Title: Homo sapiens UBE2H (Ubiquitin-conjugating enzyme E2 H) [P62256] (entries 1 to 288 of 576)

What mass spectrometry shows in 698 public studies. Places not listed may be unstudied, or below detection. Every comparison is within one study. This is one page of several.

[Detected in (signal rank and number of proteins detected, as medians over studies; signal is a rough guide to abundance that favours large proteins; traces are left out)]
bone marrow reticulocytes | no. 260 of 1700 (1 study)
reticulocytes | no. 260 of 1200 (1 study)
colon cancer cells | no. 790 of 6100 (1 study)
2-cell embryo | no. 820 of 6100 (1 study)
melanoma cells | no. 1000 of 7400 (1 study)
hESC-derived organoids | no. 990 of 7200 (1 study)
iPSC-derived astrocytes (Homo sapiens with JC polyomavirus) | no. 1100 of 7600 (1 study)
lung microvascular endothelial cells | no. 860 of 4600 (1 study)
KGN cells | no. 820 of 4100 (3 studies, 820 to 2000)
neurons | no. 980 of 5800 (1 study)
pericytes (Homo sapiens with Severe acute respiratory syndrome coronavirus 2) | no. 1000 of 6500 (1 study)
HCT-15 cells | no. 1000 of 5900 (2 studies, 390 to 1700)
pericytes (Homo sapiens with Human immunodeficiency virus 1 with Severe acute respiratory syndrome coronavirus 2) | no. 1100 of 6500 (1 study)
KURAMOCHI cells | no. 980 of 5100 (1 study)
SNU-387 cells | no. 1200 of 6300 (2 studies, 980 to 1300)
double-positive cells | no. 1100 of 5800 (1 study)
HMy2.C1R cells | no. 1300 of 7700 (1 study)
BeWo b30 cells | no. 990 of 4000 (1 study)
OVSAHO cells | no. 1100 of 5000 (1 study)
U251 cells | no. 1200 of 5400 (3 studies, 340 to 1400)
skin organoid epidermis | no. 1400 of 7100 (1 study)
SaOS-2 cells | no. 1400 of 7000 (1 study)
EBC-1 cells | no. 1200 of 5000 (2 studies)
mammary xenograft tumor (Homo sapiens with Mus musculus) | no. 1600 of 8100 (1 study)
Hs 578T cells | no. 1300 of 5500 (1 study)
hepatic progenitor cells | no. 1000 of 3400 (1 study)
Ishikawa cells | no. 1300 of 5400 (2 studies, 1100 to 1600)
cholangiocytes | no. 1600 of 7500 (1 study)
iPSC-derived dopaminergic neurons | no. 1700 of 8800 (1 study)
MDA-MB-415 cells | no. 1200 of 4000 (1 study)
cardiac endothelial cells | no. 1700 of 8400 (1 study)
H441 cells | no. 1700 of 7700 (2 studies, 1600 to 1700)
Mast97 cells | no. 1800 of 8700 (1 study)
KM12 cells | no. 1500 of 5500 (2 studies, 1200 to 1700)
astrocytes (Homo sapiens with Severe acute respiratory syndrome coronavirus 2) | no. 1500 of 5600 (1 study)
tumor interstitial fluid | no. 960 of 2200 (1 study)
glioma stem cells | no. 1700 of 7000 (3 studies, 1100 to 2500)
pericytes | no. 1600 of 6500 (1 study)
MM.1S cells | no. 1700 of 6800 (5 studies, 1200 to 3700)
WM239A cells | no. 1700 of 7200 (1 study)
blood platelets | no. 1200 of 3200 (3 studies, 1100 to 2100)
thoracic aorta | no. 1800 of 6800 (1 study)
Panc 10.05 cells | no. 1600 of 5500 (1 study)
tumor pericytes | no. 1600 of 5600 (1 study)
SK-N-SH cells (Homo sapiens with Severe acute respiratory syndrome coronavirus 2) | no. 1500 of 4600 (1 study)
NCI-H23 cells | no. 1700 of 6100 (2 studies, 1400 to 1900)
OKF6/TERT1 cells | no. 1400 of 4100 (1 study)
OCI-Ly1 cells | no. 2000 of 7900 (1 study)
peripheral blood mononuclear cells | no. 1800 of 6500 (2 studies, 1300 to 2200)
tear fluid | no. 1300 of 3100 (3 studies, 1200 to 2300)
BT40 cells | no. 1500 of 4600 (1 study)
NCI-H1975 cells | no. 1700 of 5500 (2 studies)
urothelial cells (Homo sapiens with BK polyomavirus) | no. 2000 of 7500 (1 study)
RCC4 cells | no. 1800 of 6300 (1 study)
astrocytes (Homo sapiens with Human immunodeficiency virus 1 with Severe acute respiratory syndrome coronavirus 2) | no. 1700 of 5600 (1 study)
OECM-1 cells | no. 1900 of 6700 (1 study)
A431 cells | no. 2000 of 7900 (3 studies, 1700 to 4600)
BT-20 cells | no. 1800 of 6000 (2 studies, 580 to 3000)
urothelial cells | no. 2000 of 7500 (1 study)
ACH-3P cells | no. 1200 of 2600 (1 study)
myocardium | no. 1800 of 6000 (1 study)
SK-MEL-147 cells | no. 2100 of 8000 (1 study)
1321N1 cells | no. 2400 of 11000 (1 study)
jejunal enterocytes | no. 1800 of 6200 (1 study)
EGI-1 cells | no. 1800 of 5800 (1 study)
aortic endothelial cells | no. 1800 of 6100 (2 studies, 1600 to 2100)
hTERT RPE-1 cells | no. 2100 of 7800 (2 studies, 1300 to 2800)
IGROV1 cells | no. 1700 of 5200 (1 study)
MAST109 cells | no. 2200 of 8700 (1 study)
A-498 cells | no. 1700 of 5300 (2 studies, 1300 to 2100)
HMEC-1 cells | no. 1400 of 3300 (1 study)
U-87 MG cells | no. 2100 of 7900 (2 studies, 1200 to 3000)
DAOY cells | no. 1800 of 5900 (2 studies, 1500 to 2200)
BLM cells | no. 2100 of 7700 (1 study)
JSQ-3 cells | no. 1400 of 3300 (1 study)
articular chondrocytes | no. 2000 of 7200 (1 study)
HGEK-16 gingival keratinocytes (Homo sapiens with Aggregatibacter actinomycetemcomitans) | no. 1400 of 3300 (1 study)
cardiac organoids | no. 1700 of 5200 (2 studies, 1700 to 1800)
stem cell-derived cerebral organoids | no. 1800 of 5600 (1 study)
bronchial epithelial cells (Homo sapiens with Severe acute respiratory syndrome coronavirus 2) | no. 1800 of 5400 (1 study)
SQ20B cells | no. 1400 of 3200 (1 study)
interventricular septum | no. 1800 of 5400 (1 study)
EA.hy926 cells | no. 2100 of 7900 (2 studies, 1700 to 2600)
OMM2.5 cells | no. 1400 of 3400 (1 study)
PSN1 cells | no. 2300 of 8900 (1 study)
kidney endothelial cells | no. 2200 of 8500 (1 study)
HGEK-16 gingival keratinocytes | no. 1400 of 3100 (1 study)
SK-BR-3 cells | no. 1800 of 5700 (2 studies, 1300 to 2300)
prostate cancer organoids | no. 2100 of 7100 (1 study)
KCNR cells | no. 2300 of 8700 (1 study)
liver endothelial cells | no. 2300 of 8400 (1 study)
HT-1080 cells | no. 1800 of 5000 (5 studies, 1100 to 3300)
bone marrow plasma cells | no. 1900 of 5900 (1 study)
HGEK-16 gingival keratinocytes (Homo sapiens with Aggregatibacter aphrophilus with Aggregatibacter actinomycetemcomitans) | no. 1400 of 3300 (1 study)
glioblastoma cells | no. 2000 of 6400 (5 studies, 1300 to 3700)
blood outgrowth endothelial cells | no. 2300 of 8300 (1 study)
BT-549 cells | no. 1900 of 5900 (4 studies, 1500 to 2700)
cancer-associated fibroblasts | no. 2100 of 6700 (2 studies, 1600 to 2600)
KM12SM cells | no. 2100 of 6700 (1 study)
bronchial epithelial cells (Homo sapiens with Severe acute respiratory syndrome-related coronavirus) | no. 1900 of 5400 (1 study)
AGS cells | no. 1900 of 5300 (3 studies, 1800 to 2400)
low-grade serous ovarian carcinoma cell lines | no. 1900 of 5500 (1 study)
brain endothelial cells | no. 2400 of 8500 (1 study)
endothelial colony forming cells | no. 2400 of 8300 (1 study)
HCC1937 cells | no. 1700 of 4100 (1 study)
cardiac fibroblasts | no. 1600 of 3900 (1 study)
podocytes | no. 1300 of 2400 (1 study)
blastocyst | no. 2000 of 5800 (1 study)
MEL202 R625G-DEG cells | no. 2400 of 7900 (1 study)
HGEK-16 gingival keratinocytes (Homo sapiens with Aggregatibacter aphrophilus) | no. 1500 of 3300 (1 study)
NCI-H1650 cells | no. 1500 of 3300 (1 study)
glioblastoma stem cells | no. 1600 of 3400 (1 study)
HK-2 cells (Homo sapiens with Severe acute respiratory syndrome coronavirus 2) | no. 1800 of 4300 (1 study)
HCT116 cells | no. 2000 of 5700 (29 studies, middle half 1600 to 2500)
iPSC-derived cardiomyocytes | no. 2200 of 6400 (4 studies, 1300 to 5400)
A549 cells (Homo sapiens with Influenza A virus) | no. 2300 of 7100 (4 studies, 1700 to 3200)
dermal microvascular endothelial cells | no. 2200 of 6700 (2 studies, 2100 to 2400)
left ventricle | no. 1900 of 5000 (5 studies, 1600 to 3400)
H226 cells | no. 1500 of 3100 (1 study)
22Rv1 cells | no. 2000 of 5600 (6 studies, 1400 to 3000)
LGG275 astrocytoma cells | no. 2000 of 5300 (1 study)
stratum corneum | no. 1600 of 3500 (1 study)
germinal vesicle oocytes | no. 2100 of 6000 (1 study)
astrocytes | no. 1900 of 4800 (2 studies, 1700 to 2100)
cultured adipocytes | no. 2100 of 6000 (1 study)
renal proximal tubular epithelial cells (Homo sapiens with BK polyomavirus) | no. 2400 of 7500 (1 study)
kidney tubular epithelial cells | no. 2700 of 9200 (1 study)
NIH:OVCAR-3 cells | no. 1900 of 4900 (1 study)
left ventricle myocardium | no. 1400 of 2700 (1 study)
endometrium | no. 1700 of 4000 (1 study)
HFFF2 cells | no. 2300 of 6700 (1 study)
lung endothelial cells | no. 2600 of 8500 (1 study)
AC16 cells | no. 2300 of 6500 (2 studies, 1900 to 2600)
H460 cells | no. 2300 of 6500 (1 study)
neural stem cells | no. 2600 of 8400 (2 studies, 2000 to 3100)
RERF-LC-KJ cells | no. 1600 of 3300 (1 study)
prostate cancer cells | no. 2800 of 9600 (1 study)
keratinocytes | no. 1800 of 3900 (4 studies, 1400 to 2100)
skeletal muscle myotubes | no. 1700 of 3600 (1 study)
SK-HEP-1 cells | no. 1700 of 3600 (1 study)
Flp-In 293 cells | no. 2500 of 7700 (1 study)
H1299 cells | no. 2500 of 7500 (2 studies, 2000 to 3000)
OVCAR-8 cells | no. 2200 of 6000 (3 studies, 1100 to 4500)
LNCaP AI cells | no. 2400 of 6700 (1 study)
embryonic stem cells | no. 2600 of 8100 (4 studies, 2200 to 3500)
renal proximal tubular epithelial cells | no. 2500 of 7500 (1 study)
stem cell-derived islets | no. 2000 of 4700 (1 study)
heart left ventricle | no. 2400 of 6800 (2 studies, 2100 to 2700)
cervical squamous cell carcinoma cells | no. 2300 of 6300 (1 study)
BxPC-3 cells | no. 1700 of 3400 (2 studies)
HPAC cells | no. 2300 of 6100 (1 study)
HEK293 Flp-In cells | no. 2700 of 8400 (1 study)
bronchial epithelial cells | no. 2200 of 5500 (1 study)
induced pluripotent stem cells | no. 2600 of 7800 (11 studies, middle half 2200 to 3000)
KM12C cells | no. 2400 of 6800 (1 study)
NT2 cells | no. 2300 of 6100 (2 studies, 1300 to 3300)
osteosarcoma cells | no. 2500 of 7100 (1 study)
SNU-C5 cells (Homo sapiens with Escherichia coli) | no. 2900 of 9100 (1 study)
patient-derived glioblastoma cells | no. 1900 of 4100 (1 study)
synovial fibroblasts | no. 1900 of 4100 (2 studies, 1400 to 2400)
hepatocyte-like cells | no. 1700 of 3300 (1 study)
IMR-90 cells | no. 2600 of 7500 (1 study)
SNU-C5 cells | no. 2700 of 8000 (1 study)
iPSC-derived astrocytes | no. 2500 of 6900 (3 studies, 1300 to 4700)
MDA-MB-231 cells | no. 2300 of 5600 (23 studies, middle half 1900 to 2600)
HLE-B3 cells | no. 2100 of 4600 (1 study)
LN-229 cells | no. 1600 of 2900 (1 study)
A549 cells | no. 2500 of 6500 (23 studies, middle half 2100 to 2900)
coronary artery endothelial cells | no. 2100 of 4700 (3 studies, 1400 to 2300)
dental pulp stem cells | no. 2000 of 4400 (1 study)
platelets | no. 1800 of 3500 (3 studies, 1500 to 2000)
PNT1A cells | no. 2300 of 5300 (1 study)
PC-3 cells | no. 2600 of 6600 (8 studies, middle half 2100 to 3100)
HUVEC | no. 2500 of 6500 (5 studies, 1100 to 4000)
bone marrow mesenchymal stromal cells | no. 2400 of 5800 (1 study)
MDA-MB-468 cells | no. 2400 of 5600 (5 studies, 2000 to 3100)
retinal pigment epithelium | no. 2700 of 7100 (1 study)
cytotrophoblast progenitor cells | no. 1700 of 2900 (1 study)
HFFF2 cells (Homo sapiens with Human betaherpesvirus 5) | no. 2600 of 6800 (1 study)
SW1990 cells | no. 2700 of 7000 (1 study)
MV4-11 cells | no. 2700 of 7000 (4 studies, 1700 to 4700)
HT-29 cells | no. 3100 of 9100 (3 studies, 2200 to 3100)
Caki-2 cells | no. 1800 of 3300 (1 study)
Huh7 cells | no. 2800 of 7600 (7 studies, 1500 to 3800)
OE19 cells | no. 1800 of 3200 (1 study)
DU145 cells | no. 2500 of 6200 (2 studies, 2200 to 2800)
SK-N-BE(2) cells | no. 2700 of 6800 (2 studies, 1300 to 4000)
OV81.2 cells | no. 2700 of 7200 (1 study)
BT-474 cells | no. 2500 of 5800 (4 studies, 2100 to 3400)
CaOV3 cells | no. 2300 of 5000 (1 study)
AsPC-1 cells | no. 2400 of 5300 (2 studies, 1900 to 2900)
femoral artery | no. 2000 of 3600 (1 study)
MRC-5 cells | no. 2200 of 4700 (2 studies, 1800 to 2700)
luminal progenitor cells | no. 2500 of 5800 (1 study)
DLD-1 cells | no. 2900 of 7800 (4 studies, 1900 to 4600)
GAMG cells | no. 2700 of 7000 (2 studies, 2100 to 3400)
SK-MEL-28 cells | no. 3400 of 11000 (1 study)
iPSC-derived microglia | no. 2600 of 6500 (1 study)
skin fibroblasts | no. 2300 of 5100 (4 studies, 1400 to 3700)
Caco-2 cells | no. 2500 of 5700 (4 studies, 1500 to 4400)
gingival fibroblasts (Homo sapiens with Human alphaherpesvirus 1) | no. 2400 of 5200 (1 study)
ECRF24 cells | no. 1900 of 3300 (1 study)
placenta barrier model | no. 2800 of 7000 (1 study)
Huh7 cells (Homo sapiens with SARS coronavirus) | no. 2700 of 6500 (1 study)
infrarenal aorta | no. 1600 of 2300 (1 study)
HaCaT cells (Homo sapiens with Human alphaherpesvirus 1) | no. 2500 of 5800 (1 study)
organotypic epidermis | no. 2700 of 6700 (1 study)
SH-SY5Y cells | no. 2900 of 7500 (11 studies, middle half 2600 to 3500)
HFFF-TERT fibroblasts (Homo sapiens with human cytomegalovirus) | no. 2800 of 7300 (1 study)
pancreatic cancer cell lines | no. 2000 of 3500 (1 study)
MOLT-4 cells | no. 2600 of 6100 (1 study)
mitral valve | no. 1800 of 3000 (1 study)
subcutaneous adipose tissue | no. 2300 of 4800 (2 studies, 2200 to 2500)
pancreatic stellate cells | no. 2200 of 4200 (1 study)
H1975 cells | no. 1800 of 3000 (1 study)
HFF-1 cells | no. 2500 of 5400 (3 studies, 1800 to 3100)
Calu-3 cells (Homo sapiens with Severe acute respiratory syndrome coronavirus 2) | no. 2900 of 7400 (3 studies, 2400 to 4700)
HUVEC-CS cells | no. 2600 of 5900 (1 study)
bone marrow mesenchymal progenitor cells | no. 2000 of 3500 (1 study)
BJ-5ta cells | no. 2700 of 6400 (1 study)
A2780 cells | no. 2900 of 7300 (3 studies, 2400 to 3900)
LS180 cells | no. 3600 of 11000 (1 study)
NCI-H838 cells | no. 1900 of 3100 (1 study)
limbal epithelial stem cells | no. 2200 of 4100 (1 study)
OVCAR-3 cells | no. 3000 of 7300 (3 studies, 1200 to 3000)
iPSC-derived neurons | no. 2800 of 6600 (5 studies, 1500 to 5200)
LPS141 cells | no. 2800 of 6600 (1 study)
HFFF-TERT fibroblasts (Homo sapiens with Vaccinia virus) | no. 2900 of 6900 (2 studies, 2800 to 3000)
skeletal muscle | no. 2200 of 4200 (5 studies, 1300 to 3000)
NCI-H2030 cells | no. 2600 of 5600 (2 studies, 2300 to 2900)
brain microvascular endothelial cells | no. 2500 of 5100 (4 studies, 2300 to 3100)
ACHN cells | no. 2000 of 3400 (1 study)
Jurkat cells | no. 3000 of 7500 (9 studies, middle half 2700 to 4300)
osteoblasts | no. 3000 of 7100 (1 study)
myoblasts | no. 2000 of 3400 (1 study)
Ramos cells | no. 2900 of 6700 (2 studies, 2500 to 3300)
iPSC-derived midbrain dopaminergic neurons | no. 2900 of 6800 (2 studies, 2200 to 3700)
myotubes | no. 2100 of 3500 (2 studies, 1500 to 2700)
A375R cells | no. 2700 of 5600 (1 study)
diffuse intrinsic pontine glioma cells | no. 2200 of 3800 (1 study)
Caki-1 cells | no. 2100 of 3400 (1 study)
skeletal muscle fibers | no. 2000 of 3200 (1 study)
dermal lymphatic endothelial cells | no. 2400 of 4600 (1 study)
iPSC-derived endothelial cells | no. 2900 of 6700 (1 study)
MCF-7 cells | no. 2900 of 6600 (16 studies, middle half 2100 to 3700)
MelJuSo cells | no. 2900 of 6700 (1 study)
LNCaP cells | no. 2900 of 6400 (4 studies, 2000 to 3500)
HFFF-TERT fibroblasts | no. 3000 of 6900 (2 studies, 2800 to 3100)
T24 cells | no. 3200 of 7700 (2 studies, 2500 to 3800)
pluripotent stem cells | no. 2700 of 5600 (1 study)
coronary artery smooth muscle cells | no. 2200 of 3800 (1 study)
SK-N-SH cells (Homo sapiens with Japanese encephalitis virus) | no. 2000 of 3200 (1 study)
glioblastoma primary cells | no. 2000 of 3200 (1 study)
valve interstitial cells | no. 3200 of 7600 (1 study)
iPSC-derived macrophages | no. 3100 of 7200 (2 studies, 2900 to 3300)
A549-ACE2 cells (Homo sapiens with Severe acute respiratory syndrome-related coronavirus) | no. 2700 of 5700 (1 study)
endothelial cells | no. 2400 of 4300 (1 study)
HaCaT cells | no. 3300 of 8400 (3 studies, 2500 to 4700)
A431/CCKBR cells | no. 2200 of 3500 (1 study)
ARPE-19 cells | no. 3000 of 6600 (2 studies, 2100 to 3800)
urothelial tumor cells | no. 2200 of 3700 (1 study)
SK-MEL-2 cells | no. 3000 of 6600 (1 study)
fibroblasts (Homo sapiens with human cytomegalovirus) | no. 3000 of 6600 (1 study)
MRC-5 cells (Homo sapiens with Simian adenovirus Y25 with Severe acute respiratory syndrome coronavirus 2) | no. 2800 of 5900 (1 study)
SCC61 cells | no. 2100 of 3300 (1 study)
SW480 cells | no. 3100 of 6900 (7 studies, 1100 to 3900)
ABC-1 cells | no. 2200 of 3300 (1 study)
heart | no. 2400 of 4200 (1 study)
giant cell tumor of bone cells | no. 3100 of 7000 (1 study)
QH cells | no. 2200 of 3500 (1 study)
mesenchymal stem cells | no. 2200 of 3300 (1 study)
SK-N-SH cells (Homo sapiens with West Nile virus) | no. 2100 of 3200 (1 study)
kidney organoids | no. 2200 of 3500 (1 study)
iPSC-derived retinal pigment epithelium | no. 3300 of 7600 (1 study)
trophoblast stem cells | no. 2700 of 5200 (2 studies, 2600 to 2800)
H4 neuroglioma cells | no. 2200 of 3500 (1 study)
iPSC-derived neural cells | no. 3500 of 8300 (1 study)
RKO cells | no. 3100 of 6600 (4 studies, 2000 to 4600)
A375 cells | no. 3000 of 6000 (12 studies, middle half 2400 to 3600)
pancreas | no. 3000 of 6400 (3 studies, 2700 to 4300)
umbilical vein endothelial cells | no. 2900 of 5900 (3 studies, 2300 to 3200)
cultured cancer cells | no. 3500 of 8300 (1 study)
exocrine pancreas | no. 2900 of 5800 (2 studies, 2300 to 3500)
A1847 cells | no. 2500 of 4400 (1 study)
BE(2)-C cells | no. 3300 of 7400 (1 study)
myoblasts (Homo sapiens with Zika virus) | no. 2200 of 3300 (1 study)
fibroblasts | no. 3200 of 6800 (5 studies, 2000 to 4100)
ovarian tumor | no. 3300 of 7300 (3 studies, 2300 to 3600)